P19594 – 2S seed storage albumin protein in Glycine max

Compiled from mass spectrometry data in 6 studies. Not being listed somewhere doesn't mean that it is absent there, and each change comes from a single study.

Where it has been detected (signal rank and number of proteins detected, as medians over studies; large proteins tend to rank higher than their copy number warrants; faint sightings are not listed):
• alternative protein food  #11 of 4300 (1 study)
• seed  #10 of 1800 (2 studies, 5 to 14)
• tempeh (microbial community with Glycine max)  #9 of 1100 (1 study)
• tofu  #15 of 1300 (1 study)
• miso (microbial community with Glycine max)  #28 of 1200 (1 study)
• soy milk  #15 of 160 (1 study)

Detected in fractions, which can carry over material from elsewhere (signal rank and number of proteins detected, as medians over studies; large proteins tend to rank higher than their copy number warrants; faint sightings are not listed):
• seed, protein isolate  #16 of 220 (1 study)